# Homo sapiens C2orf88, Small membrane A-kinase anchor protein

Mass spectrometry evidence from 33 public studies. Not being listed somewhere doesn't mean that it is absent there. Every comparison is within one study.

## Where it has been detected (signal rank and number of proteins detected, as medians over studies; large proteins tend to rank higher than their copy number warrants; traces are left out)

semen; no. 480 of 1800 (1 study)
platelets; no. 690 of 3300 (2 studies, 640 to 740)
red blood cells; no. 440 of 840 (1 study)
jejunal enterocytes; no. 1500 of 6200 (1 study)
blood; no. 1100 of 3400 (1 study)
blood platelets; no. 1100 of 3200 (3 studies, 680 to 2100)
sperm; no. 1400 of 3300 (8 studies, middle half 690 to 1700)
medulla oblongata; no. 1400 of 2900 (1 study)
peripheral blood mononuclear cells; no. 2200 of 6500 (2 studies, 1100 to 3300)
jejunal mucosa; no. 2300 of 6400 (1 study)
colon organoids; no. 2600 of 6800 (1 study)
brain; no. 2300 of 3800 (1 study)
frontal cortex; no. 2400 of 3700 (1 study)
high-grade glioma; no. 2800 of 4600 (1 study)
white matter; no. 3000 of 5200 (2 studies, 2100 to 4000)
HEL92.1.7 cells; no. 3300 of 5800 (1 study)
right atrium; no. 3500 of 5200 (2 studies, 3400 to 3500)
colon goblet cells; no. 4000 of 6800 (1 study)
interventricular septum; no. 3800 of 5400 (1 study)
left ventricle; no. 4100 of 6100 (2 studies, 3300 to 4800)
H460 cells; no. 4400 of 6500 (1 study)
mobilized peripheral blood CD34+ cells; no. 5100 of 8300 (1 study)

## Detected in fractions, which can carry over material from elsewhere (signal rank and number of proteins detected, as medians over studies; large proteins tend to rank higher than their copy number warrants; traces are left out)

red blood cells, membranes; no. 260 of 1100 (1 study)

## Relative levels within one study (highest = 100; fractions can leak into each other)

COG-LL-356h cells 100, CCRF-SB cells 69, TANOUE cells 10, LC4-1 cells 10, down to COG-LL-319h cells 2

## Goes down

high-abundance-protein-depleted serum from adult humans; COVID-19 patients vs healthy controls: 1.6x (n=7)

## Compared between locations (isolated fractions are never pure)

laser-microdissected epithelial cells from human fallopian tube lesions and high-grade serous carcinoma; FOXJ1-positive vs FOXJ1-negative epithelium: 1.6x lower (n=25)

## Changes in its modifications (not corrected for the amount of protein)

S24 phosphorylation (Q9BSF0): washed blood platelets from healthy adult volunteers; CRP-XL (10 µg/ml, 5 min) vs resting: 1.6x lower (n=5)